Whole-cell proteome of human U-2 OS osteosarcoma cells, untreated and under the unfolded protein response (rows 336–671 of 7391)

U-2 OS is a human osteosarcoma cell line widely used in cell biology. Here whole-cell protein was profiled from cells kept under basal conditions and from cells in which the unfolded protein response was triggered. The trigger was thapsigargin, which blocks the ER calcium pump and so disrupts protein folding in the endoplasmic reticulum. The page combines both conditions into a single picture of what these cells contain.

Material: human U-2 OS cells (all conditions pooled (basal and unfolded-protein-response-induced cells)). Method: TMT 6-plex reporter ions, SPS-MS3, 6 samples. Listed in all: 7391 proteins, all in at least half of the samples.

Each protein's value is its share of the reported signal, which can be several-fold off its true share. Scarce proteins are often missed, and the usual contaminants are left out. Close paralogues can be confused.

* SAE1 – SUMO-activating enzyme subunit 1 — 0.052%
* GSTP1 – Glutathione S-transferase P — 0.052%
* ALDH7A1 – Alpha-aminoadipic semialdehyde dehydrogenase — 0.052%
* PLAA – Phospholipase A-2-activating protein — 0.052%
* PHGDH – D-3-phosphoglycerate dehydrogenase — 0.052%
* UBAP2L – Ubiquitin-associated protein 2-like — 0.052%
* LAP3 – Cytosol aminopeptidase — 0.052%
* RPS9 – Small ribosomal subunit protein uS4 — 0.052%
* LMNB2 – Lamin-B2 — 0.052%
* NUP133 – Nuclear pore complex protein Nup133 — 0.051%
* UBA2 – SUMO-activating enzyme subunit 2 — 0.051%
* SUPT16H – FACT complex subunit SPT16 — 0.051%
* UQCRC2 – Cytochrome b-c1 complex subunit 2, mitochondrial — 0.051%
* LMCD1 – LIM and cysteine-rich domains protein 1 — 0.051%
* GLG1 – Golgi apparatus protein 1 — 0.051%
* SF3B2 – Splicing factor 3B subunit 2 — 0.051%
* DHX15 – ATP-dependent RNA helicase DHX15 — 0.051%
* XPO7 – Exportin-7 — 0.051%
* ATP1A1 – Sodium/potassium-transporting ATPase subunit alpha-1 — 0.051%
* HNRNPD – Heterogeneous nuclear ribonucleoprotein D0 — 0.051%
* TXLNA – Alpha-taxilin — 0.051%
* PRRC2A – Protein PRRC2A — 0.051%
* RAN – GTP-binding nuclear protein Ran — 0.051%
* SLC3A2 – Amino acid transporter heavy chain SLC3A2 — 0.051%
* SPAG9 – C-Jun-amino-terminal kinase-interacting protein 4 — 0.051%
* HSD17B4 – Peroxisomal multifunctional enzyme type 2 — 0.051%
* SYNE2 – Nesprin-2 — 0.051%
* IPO7 – Importin-7 — 0.051%
* CLUH – Clustered mitochondria protein homolog — 0.051%
* RTCB – RNA-splicing ligase RtcB homolog — 0.051%
* LIG1 – DNA ligase 1 — 0.05%
* PYGL – Glycogen phosphorylase, liver form — 0.05%
* PPP1R13L – RelA-associated inhibitor — 0.05%
* MYBBP1A – Myb-binding protein 1A — 0.05%
* TJP1 – Tight junction protein 1 — 0.05%
* STRAP – Serine-threonine kinase receptor-associated protein — 0.05%
* RPAP3 – RNA polymerase II-associated protein 3 — 0.05%
* SFPQ – Splicing factor, proline- and glutamine-rich — 0.05%
* BAIAP2 – BAR/IMD domain-containing adapter protein 2 — 0.05%
* OLA1 – Obg-like ATPase 1 — 0.05%
* UGGT1 – UDP-glucose:glycoprotein glucosyltransferase 1 — 0.05%
* PSMD6 – 26S proteasome non-ATPase regulatory subunit 6 — 0.05%
* G3BP1 – Ras GTPase-activating protein-binding protein 1 — 0.05%
* YWHAE – 14-3-3 protein epsilon — 0.05%
* UTRN – Utrophin — 0.05%
* RTRAF – RNA transcription, translation and transport factor protein — 0.05%
* TAGLN2 – Transgelin-2 — 0.05%
* TALDO1 – Transaldolase — 0.05%
* GOT2 – Aspartate aminotransferase, mitochondrial — 0.05%
* TRIP12 – E3 ubiquitin-protein ligase TRIP12 — 0.049%
* SF3A1 – Splicing factor 3A subunit 1 — 0.049%
* COPG1 – Coatomer subunit gamma-1 — 0.049%
* NUP93 – Nuclear pore complex protein Nup93 — 0.049%
* CORO1C – Coronin-1C — 0.049%
* IDH1 – Isocitrate dehydrogenase [NADP] cytoplasmic — 0.049%
* CIP2A – Protein CIP2A — 0.049%
* GOLGA4 – Golgin subfamily A member 4 — 0.049%
* VDAC1 – Non-selective voltage-gated ion channel VDAC1 — 0.049%
* GEMIN5 – Gem-associated protein 5 — 0.049%
* SARS1 – Serine--tRNA ligase, cytoplasmic — 0.049%
* HNRNPL – Heterogeneous nuclear ribonucleoprotein L — 0.049%
* USP47 – Ubiquitin carboxyl-terminal hydrolase 47 — 0.049%
* POR – NADPH--cytochrome P450 reductase — 0.049%
* PARD3 – Partitioning defective 3 homolog — 0.049%
* AHCY – Adenosylhomocysteinase — 0.049%
* AGPS – Alkyldihydroxyacetonephosphate synthase, peroxisomal — 0.048%
* RPS2 – Small ribosomal subunit protein uS5 — 0.048%
* FH – Fumarate hydratase, mitochondrial — 0.048%
* FARSB – Phenylalanine--tRNA ligase beta subunit — 0.048%
* XRN2 – 5'-3' exoribonuclease 2 — 0.048%
* DBN1 – Drebrin — 0.048%
* DDX27 – Probable ATP-dependent RNA helicase DDX27 — 0.048%
* NCKAP1 – Nck-associated protein 1 — 0.048%
* DDX17 – Probable ATP-dependent RNA helicase DDX17 — 0.048%
* HDGF – Hepatoma-derived growth factor — 0.048%
* CD2AP – CD2-associated protein — 0.048%
* RAI14 – Ankycorbin — 0.048%
* AFDN – Afadin — 0.048%
* RALY – RNA-binding protein Raly — 0.048%
* H1-1 – Histone H1.1 — 0.048%
* PLIN3 – Perilipin-3 — 0.048%
* AFG3L2 – Mitochondrial inner membrane m-AAA protease component AFG3L2 — 0.048%
* PSMC6 – 26S proteasome regulatory subunit 10B — 0.047%
* KPNA2 – Importin subunit alpha-1 — 0.047%
* PSMC3 – 26S proteasome regulatory subunit 6A — 0.047%
* UBR5 – E3 ubiquitin-protein ligase UBR5 — 0.047%
* USO1 – General vesicular transport factor p115 — 0.047%
* MDC1 – Mediator of DNA damage checkpoint protein 1 — 0.047%
* SON – Protein SON — 0.047%
* SEPTIN7 – Septin-7 — 0.047%
* ARCN1 – Coatomer subunit delta — 0.047%
* ABCE1 – ATP-binding cassette sub-family E member 1 — 0.047%
* CLIP1 – CAP-Gly domain-containing linker protein 1 — 0.047%
* EIF4B – Eukaryotic translation initiation factor 4B — 0.047%
* DCTN2 – Dynactin subunit 2 — 0.047%
* UBA6 – Ubiquitin-like modifier-activating enzyme 6 — 0.047%
* PTBP1 – Polypyrimidine tract-binding protein 1 — 0.047%
* RNH1 – Ribonuclease inhibitor — 0.047%
* TJP2 – Tight junction protein 2 — 0.047%
* DHRS2 – Dehydrogenase/reductase SDR family member 2, mitochondrial — 0.047%
* PFN1 – Profilin-1 — 0.047%
* CAPN1 – Calpain-1 catalytic subunit — 0.047%
* RPS5 – Small ribosomal subunit protein uS7 — 0.047%
* CNDP2 – Cytosolic non-specific dipeptidase — 0.047%
* THRAP3 – Thyroid hormone receptor-associated protein 3 — 0.046%
* ADNP – Activity-dependent neuroprotector homeobox protein — 0.046%
* MTREX – Exosome RNA helicase MTR4 — 0.046%
* NDUFS1 – NADH-ubiquinone oxidoreductase 75 kDa subunit, mitochondrial — 0.046%
* PPID – Peptidyl-prolyl cis-trans isomerase D — 0.046%
* APEX1 – DNA repair nuclease/redox regulator APEX1 — 0.046%
* KRT8 – Keratin, type II cytoskeletal 8 — 0.046%
* YWHAQ – 14-3-3 protein theta — 0.046%
* TBCD – Tubulin-specific chaperone D — 0.046%
* ACADVL – Very long-chain specific acyl-CoA dehydrogenase, mitochondrial — 0.046%
* BIRC6 – Dual E2 ubiquitin-conjugating enzyme/E3 ubiquitin-protein ligase BIRC6 — 0.046%
* PLOD1 – Procollagen-lysine,2-oxoglutarate 5-dioxygenase 1 — 0.046%
* STMN1 – Stathmin — 0.046%
* NOP2 – 28S rRNA (cytosine(4447)-C(5))-methyltransferase — 0.046%
* SART1 – U4/U6.U5 tri-snRNP-associated protein 1 — 0.046%
* UGP2 – UTP--glucose-1-phosphate uridylyltransferase — 0.046%
* PRPF6 – Pre-mRNA-processing factor 6 — 0.045%
* RPL3 – Large ribosomal subunit protein uL3 — 0.045%
* EEF1B2 – Elongation factor 1-beta — 0.045%
* FLII – Protein flightless-1 homolog — 0.045%
* RNPEP – Aminopeptidase B — 0.045%
* BAZ1B – Tyrosine-protein kinase BAZ1B — 0.045%
* ILF2 – Interleukin enhancer-binding factor 2 — 0.045%
* DNAJC7 – DnaJ homolog subfamily C member 7 — 0.045%
* VDAC2 – Non-selective voltage-gated ion channel VDAC2 — 0.045%
* CHD4 – Chromodomain-helicase-DNA-binding protein 4 — 0.045%
* ADK – Adenosine kinase — 0.045%
* SEC16A – Protein transport protein Sec16A — 0.045%
* SRP68 – Signal recognition particle subunit SRP68 — 0.045%
* AMPD2 – AMP deaminase 2 — 0.044%
* API5 – Apoptosis inhibitor 5 — 0.044%
* MTA2 – Metastasis-associated protein MTA2 — 0.044%
* NARS1 – Asparagine--tRNA ligase, cytoplasmic — 0.044%
* RPS10 – Small ribosomal subunit protein eS10 — 0.044%
* TOP2B – DNA topoisomerase 2-beta — 0.044%
* RPS17 – Small ribosomal subunit protein eS17 — 0.044%
* RFC1 – Replication factor C subunit 1 — 0.044%
* RPL9 – Large ribosomal subunit protein uL6 — 0.044%
* PSMC1 – 26S proteasome regulatory subunit 4 — 0.044%
* SIN3A – Paired amphipathic helix protein Sin3a — 0.044%
* EPS15 – Epidermal growth factor receptor substrate 15 — 0.043%
* CALD1 – Caldesmon — 0.043%
* RRP12 – RRP12-like protein — 0.043%
* MCM5 – DNA replication licensing factor MCM5 — 0.043%
* DCAF1 – DDB1- and CUL4-associated factor 1 — 0.043%
* ADH5 – Alcohol dehydrogenase class-3 — 0.043%
* ADAR – Double-stranded RNA-specific adenosine deaminase — 0.043%
* PLOD2 – Procollagen-lysine,2-oxoglutarate 5-dioxygenase 2 — 0.043%
* VPS35 – Vacuolar protein sorting-associated protein 35 — 0.043%
* PUF60 – Poly(U)-binding-splicing factor PUF60 — 0.043%
* PREP – Prolyl endopeptidase — 0.043%
* GTF3C1 – General transcription factor 3C polypeptide 1 — 0.043%
* CLASP1 – CLIP-associating protein 1 — 0.043%
* PNPT1 – Polyribonucleotide nucleotidyltransferase 1, mitochondrial — 0.043%
* DYNC1LI1 – Cytoplasmic dynein 1 light intermediate chain 1 — 0.043%
* EIF2S1 – Eukaryotic translation initiation factor 2 subunit 1 — 0.043%
* PSMA1 – Proteasome subunit alpha type-1 — 0.043%
* PGM1 – Phosphoglucomutase-1 — 0.043%
* SUPT5H – Transcription elongation factor SPT5 — 0.043%
* EIF2A – Eukaryotic translation initiation factor 2A — 0.042%
* TPX2 – Targeting protein for Xklp2 — 0.042%
* RPA1 – Replication protein A 70 kDa DNA-binding subunit — 0.042%
* EIF3E – Eukaryotic translation initiation factor 3 subunit E — 0.042%
* PRDX6 – Peroxiredoxin-6 — 0.042%
* BAG3 – BAG family molecular chaperone regulator 3 — 0.042%
* IARS2 – Isoleucine--tRNA ligase, mitochondrial — 0.042%
* LETM1 – Mitochondrial proton/calcium exchanger protein — 0.042%
* BOP1 – Ribosome biogenesis protein BOP1 — 0.042%
* AIMP1 – Aminoacyl tRNA synthase complex-interacting multifunctional protein 1 — 0.042%
* NCAPG – Condensin complex subunit 3 — 0.042%
* TGM2 – Protein-glutamine gamma-glutamyltransferase 2 — 0.042%
* RUVBL2 – RuvB-like 2 — 0.042%
* ANXA11 – Annexin A11 — 0.042%
* MAD1L1 – Mitotic spindle assembly checkpoint protein MAD1 — 0.042%
* CTPS1 – CTP synthase 1 — 0.042%
* STAU1 – Double-stranded RNA-binding protein Staufen homolog 1 — 0.042%
* HADHB – Trifunctional enzyme subunit beta, mitochondrial — 0.042%
* PSIP1 – PC4 and SFRS1-interacting protein — 0.042%
* KNTC1 – Kinetochore-associated protein 1 — 0.042%
* MDH1 – Malate dehydrogenase, cytoplasmic — 0.042%
* GALNT2 – Polypeptide N-acetylgalactosaminyltransferase 2 — 0.042%
* NFKB2 – Nuclear factor NF-kappa-B p100 subunit — 0.042%
* UGDH – UDP-glucose 6-dehydrogenase — 0.041%
* VAT1 – Synaptic vesicle membrane protein VAT-1 homolog — 0.041%
* UTP20 – Small subunit processome component 20 homolog — 0.041%
* EIF4A1 – Eukaryotic initiation factor 4A-I — 0.041%
* PSMD13 – 26S proteasome non-ATPase regulatory subunit 13 — 0.041%
* TPP2 – Tripeptidyl-peptidase 2 — 0.041%
* SNX6 – Sorting nexin-6 — 0.041%
* PPM1G – Protein phosphatase 1G — 0.041%
* AP2A1 – AP-2 complex subunit alpha-1 — 0.041%
* PES1 – Pescadillo homolog — 0.041%
* PPP2R1A – Serine/threonine-protein phosphatase 2A 65 kDa regulatory subunit A alpha isoform — 0.041%
* PDLIM7 – PDZ and LIM domain protein 7 — 0.041%
* ESD – S-formylglutathione hydrolase — 0.041%
* EIF2B1 – Translation initiation factor eIF2B subunit alpha — 0.041%
* DIAPH1 – Protein diaphanous homolog 1 — 0.041%
* RRM2 – Ribonucleoside-diphosphate reductase subunit M2 — 0.041%
* TPT1 – Translationally-controlled tumor protein — 0.041%
* STAT3 – Signal transducer and activator of transcription 3 — 0.04%
* RAB3GAP2 – Rab3 GTPase-activating protein non-catalytic subunit — 0.04%
* NSF – Vesicle-fusing ATPase — 0.04%
* RAD50 – DNA repair protein RAD50 — 0.04%
* HMGCS1 – Hydroxymethylglutaryl-CoA synthase, cytoplasmic — 0.04%
* MOV10 – Helicase MOV-10 — 0.04%
* ABCF1 – ATP-binding cassette sub-family F member 1 — 0.04%
* IDE – Insulin-degrading enzyme — 0.04%
* ETF1 – Eukaryotic peptide chain release factor subunit 1 — 0.04%
* LRRC40 – Leucine-rich repeat-containing protein 40 — 0.04%
* DOCK7 – Dedicator of cytokinesis protein 7 — 0.04%
* NUP188 – Nucleoporin NUP188 — 0.04%
* RBM25 – RNA-binding protein 25 — 0.04%
* DNAJC13 – DnaJ homolog subfamily C member 13 — 0.04%
* FN1 – Fibronectin — 0.04%
* FTSJ3 – pre-rRNA 2'-O-ribose RNA methyltransferase FTSJ3 — 0.04%
* RBM14 – RNA-binding protein 14 — 0.04%
* FBL – rRNA 2'-O-methyltransferase fibrillarin — 0.04%
* RBM28 – RNA-binding protein 28 — 0.04%
* HNRNPF – Heterogeneous nuclear ribonucleoprotein F — 0.04%
* RPL18A – Large ribosomal subunit protein eL20 — 0.04%
* RDX – Radixin — 0.039%
* RPN2 – Dolichyl-diphosphooligosaccharide--protein glycosyltransferase subunit 2 — 0.039%
* SUGT1 – Protein SGT1 homolog — 0.039%
* MACROH2A1 – Core histone macro-H2A.1 — 0.039%
* HNRNPUL1 – Heterogeneous nuclear ribonucleoprotein U-like protein 1 — 0.039%
* CHORDC1 – Cysteine and histidine-rich domain-containing protein 1 — 0.039%
* PFKM – ATP-dependent 6-phosphofructokinase, muscle type — 0.039%
* POLD1 – DNA polymerase delta catalytic subunit — 0.039%
* PLOD3 – Multifunctional procollagen lysine hydroxylase and glycosyltransferase LH3 — 0.039%
* NOL11 – Nucleolar protein 11 — 0.039%
* IPO9 – Importin-9 — 0.039%
* ZFR – Zinc finger RNA-binding protein — 0.039%
* CEBPZ – CCAAT/enhancer-binding protein zeta — 0.039%
* GOLGA3 – Golgin subfamily A member 3 — 0.039%
* NUP155 – Nuclear pore complex protein Nup155 — 0.039%
* CRNKL1 – Crooked neck-like protein 1 — 0.039%
* PSMA7 – Proteasome subunit alpha type-7 — 0.039%
* SRP72 – Signal recognition particle subunit SRP72 — 0.039%
* AHCTF1 – Protein ELYS — 0.038%
* HMGB2 – High mobility group protein B2 — 0.038%
* MTDH – Protein LYRIC — 0.038%
* IPO4 – Importin-4 — 0.038%
* FHL2 – Four and a half LIM domains protein 2 — 0.038%
* MYH14 – Myosin-14 — 0.038%
* ALDH9A1 – 4-trimethylaminobutyraldehyde dehydrogenase — 0.038%
* DDX18 – ATP-dependent RNA helicase DDX18 — 0.038%
* PSME1 – Proteasome activator complex subunit 1 — 0.038%
* RECQL – ATP-dependent DNA helicase Q1 — 0.038%
* RTN4 – Reticulon-4 — 0.038%
* SUPT6H – Transcription elongation factor SPT6 — 0.038%
* PTPN11 – Tyrosine-protein phosphatase non-receptor type 11 — 0.038%
* RBM6 – RNA-binding protein 6 — 0.038%
* TBL3 – Transducin beta-like protein 3 — 0.038%
* NQO1 – NAD(P)H dehydrogenase [quinone] 1 — 0.038%
* PLS3 – Plastin-3 — 0.038%
* TNPO1 – Transportin-1 — 0.038%
* NAMPT – Nicotinamide phosphoribosyltransferase — 0.038%
* CALB2 – Calretinin — 0.038%
* UTP14A – U3 small nucleolar RNA-associated protein 14 homolog A — 0.038%
* GTF2I – General transcription factor II-I — 0.038%
* TP53BP1 – TP53-binding protein 1 — 0.038%
* RPS6 – Small ribosomal subunit protein eS6 — 0.038%
* DPP3 – Dipeptidyl peptidase 3 — 0.038%
* PPP6R3 – Serine/threonine-protein phosphatase 6 regulatory subunit 3 — 0.038%
* AP2M1 – AP-2 complex subunit mu — 0.038%
* TRRAP – Transformation/transcription domain-associated protein — 0.038%
* GLS – Glutaminase kidney isoform, mitochondrial — 0.038%
* PALM2AKAP2 – PALM2-AKAP2 fusion protein — 0.038%
* LAMC1 – Laminin subunit gamma-1 — 0.038%
* NFKB1 – Nuclear factor NF-kappa-B p105 subunit — 0.038%
* GSS – Glutathione synthetase — 0.038%
* EIF4A3 – Eukaryotic initiation factor 4A-III — 0.038%
* SCRIB – Protein scribble homolog — 0.037%
* SRPRA – Signal recognition particle receptor subunit alpha — 0.037%
* STAT1 – Signal transducer and activator of transcription 1-alpha/beta — 0.037%
* CUL4A – Cullin-4A — 0.037%
* PLCB3 – 1-phosphatidylinositol 4,5-bisphosphate phosphodiesterase beta-3 — 0.037%
* FEN1 – Flap endonuclease 1 — 0.037%
* GPD2 – Glycerol-3-phosphate dehydrogenase, mitochondrial — 0.037%
* MDH2 – Malate dehydrogenase, mitochondrial — 0.037%
* PACSIN2 – Protein kinase C and casein kinase substrate in neurons protein 2 — 0.037%
* TRIM25 – E3 ubiquitin/ISG15 ligase TRIM25 — 0.037%
* ENAH – Protein enabled homolog — 0.037%
* PHB2 – Prohibitin-2 — 0.037%
* UBE4B – Ubiquitin conjugation factor E4 B — 0.037%
* ATXN2L – Ataxin-2-like protein — 0.037%
* MARS1 – Methionine--tRNA ligase, cytoplasmic — 0.037%
* ETFB – Electron transfer flavoprotein subunit beta — 0.037%
* BZW2 – eIF5-mimic protein 1 — 0.037%
* FKBP3 – Peptidyl-prolyl cis-trans isomerase FKBP3 — 0.037%
* SMARCC2 – SWI/SNF complex subunit SMARCC2 — 0.037%
* CPNE3 – Copine-3 — 0.037%
* SYMPK – Symplekin — 0.037%
* CALU – Calumenin — 0.037%
* PARK7 – Parkinson disease protein 7 — 0.037%
* YLPM1 – YLP motif-containing protein 1 — 0.037%
* DLGAP5 – Disks large-associated protein 5 — 0.037%
* EIF3I – Eukaryotic translation initiation factor 3 subunit I — 0.037%
* ABLIM1 – Actin-binding LIM protein 1 — 0.037%
* EBNA1BP2 – Probable rRNA-processing protein EBP2 — 0.037%
* AKR1B1 – Aldo-keto reductase family 1 member B1 — 0.037%
* UFL1 – E3 UFM1-protein ligase 1 — 0.036%
* CCAR1 – Cell division cycle and apoptosis regulator protein 1 — 0.036%
* SEC24C – Protein transport protein Sec24C — 0.036%
* CDC5L – Cell division cycle 5-like protein — 0.036%
* SHMT2 – Serine hydroxymethyltransferase, mitochondrial — 0.036%
* EIF3J – Eukaryotic translation initiation factor 3 subunit J — 0.036%
* DHX36 – ATP-dependent DNA/RNA helicase DHX36 — 0.036%
* SMARCA5 – SWI/SNF-related matrix-associated actin-dependent regulator of chromatin subfamily A member 5 — 0.036%
* TOMM70 – Mitochondrial import receptor subunit TOM70 — 0.036%
* RNMT – mRNA cap guanine-N(7) methyltransferase — 0.036%
* SEC23IP – SEC23-interacting protein — 0.036%
* RPS16 – Small ribosomal subunit protein uS9 — 0.036%
* DIDO1 – Death-inducer obliterator 1 — 0.036%
* EIF2S3 – Eukaryotic translation initiation factor 2 subunit 3 — 0.036%
* POLR2B – DNA-directed RNA polymerase II subunit RPB2 — 0.036%
* CUL3 – Cullin-3 — 0.036%
* SOD1 – Superoxide dismutase [Cu-Zn] — 0.036%
* ITGA3 – Integrin alpha-3 — 0.036%
* FRYL – Protein furry homolog-like — 0.036%
* NUP160 – Nuclear pore complex protein Nup160 — 0.036%
* KRT18 – Keratin, type I cytoskeletal 18 — 0.036%
* THADA – tRNA (32-2'-O)-methyltransferase regulator THADA — 0.036%
* TWF2 – Twinfilin-2 — 0.036%
* RIF1 – Telomere-associated protein RIF1 — 0.036%
* CSTF3 – Cleavage stimulation factor subunit 3 — 0.036%
* OGT – UDP-N-acetylglucosamine--peptide N-acetylglucosaminyltransferase 110 kDa subunit — 0.035%
* SNX8 – Sorting nexin-8 — 0.035%
* RPLP2 – Large ribosomal subunit protein P2 — 0.035%
* KIF15 – Kinesin-like protein KIF15 — 0.035%
* ARHGDIA – Rho GDP-dissociation inhibitor 1 — 0.035%
* RBM26 – RNA-binding protein 26 — 0.035%